Stim2 (Stromal interaction molecule 2) in Rattus norvegicus

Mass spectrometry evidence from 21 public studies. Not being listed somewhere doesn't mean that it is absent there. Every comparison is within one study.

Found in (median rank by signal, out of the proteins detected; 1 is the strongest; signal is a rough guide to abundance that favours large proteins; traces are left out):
liver; no. 2700 of 5900 (2 studies, 1400 to 4000)
INS-1E cells; no. 3900 of 10000 (1 study)
hippocampus; no. 2900 of 5200 (6 studies, 2100 to 4200)
submandibular gland; no. 2800 of 4700 (1 study)
prostate; no. 2700 of 3900 (1 study)
cultured neuronal cells; no. 3500 of 6300 (1 study)
spinal cord; no. 3700 of 6900 (2 studies, 3100 to 4300)
frontal cortex; no. 3800 of 6700 (1 study)
cerebellum molecular layer; no. 3500 of 5100 (1 study)
glomerulus; no. 3900 of 6200 (1 study)

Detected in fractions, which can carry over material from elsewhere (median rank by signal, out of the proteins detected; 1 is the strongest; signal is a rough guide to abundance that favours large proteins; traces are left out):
L6 myoblasts, membranes; no. 640 of 6200 (1 study)
INS-1E cells, membranes; no. 1900 of 9300 (1 study)
liver, microsomes; no. 1500 of 5400 (1 study)

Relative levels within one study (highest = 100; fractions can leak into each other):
fractions of INS-1E cells: membranes 100, whole 36, nucleus 25

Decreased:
NHE6 knockout vs wild type [hippocampus of 8.5-month-old male rats]: 1.3-fold (n=7)
morphine (10 mg/kg daily, 10 days) vs saline control [liver microsomal fraction of adult male Wistar rats]: 1.6-fold (n=3)

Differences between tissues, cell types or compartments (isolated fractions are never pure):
membrane fraction vs total lysate [Rattus norvegicus INS-1E cells]: 2.2-fold higher (n=3)
nucleus vs total lysate [Rattus norvegicus INS-1E cells]: 1.5-fold lower (n=3)

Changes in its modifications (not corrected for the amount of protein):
S28 phosphorylation (D4A5X1): tacrolimus vs DMSO/PEG vehicle [kidney of Wistar rats]: 1.3-fold higher (n=5)
S28 phosphorylation (D4A5X1): hyperosmotic stress vs untreated [differentiated rat L6 myotubes]: 3.6-fold lower (n=3)
S518 phosphorylation (D4A5X1): thapsigargin vs untreated [differentiated rat L6 myotubes]: 2.5-fold higher (n=4)
S518 phosphorylation (D4A5X1): hyperosmotic stress vs untreated [differentiated rat L6 myotubes]: 1.9-fold higher (n=3)
S526 phosphorylation (D4A5X1): thapsigargin vs untreated [differentiated rat L6 myotubes]: 1.8-fold higher (n=4)
S658 phosphorylation (D4A5X1): DNP vs untreated [differentiated rat L6 myotubes]: 5.1-fold higher (n=4)
S658 phosphorylation (D4A5X1): aripiprazole vs untreated [differentiated rat L6 myotubes]: quantified only in aripiprazole (n=4)
S665 phosphorylation (D4A5X1): DNP vs untreated [differentiated rat L6 myotubes]: quantified only in DNP (n=4)
S665 phosphorylation (D4A5X1): aripiprazole vs untreated [differentiated rat L6 myotubes]: quantified only in aripiprazole (n=4)
S677 phosphorylation (D4A5X1): aripiprazole vs untreated [differentiated rat L6 myotubes]: 2.9-fold higher (n=4)
S716 phosphorylation (D4A5X1): aripiprazole vs untreated [differentiated rat L6 myotubes]: 1.9-fold higher (n=4)